# Mesocricetus auratus LOC101841714 Cytochrome b-c1 complex subunit 6 [A0A1U8C3E7]

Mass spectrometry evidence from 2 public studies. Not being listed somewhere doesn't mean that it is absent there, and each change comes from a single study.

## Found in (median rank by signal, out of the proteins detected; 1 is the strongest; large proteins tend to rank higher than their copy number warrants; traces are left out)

  inferior colliculus: rank 750 of 5000 (1 study)
  BHK-21 cells: rank 2400 of 7000 (1 study)

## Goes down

  hamster BHK-21 fibroblast cells; 4 °C cold exposure vs 37 °C: 1.5-fold (n=4)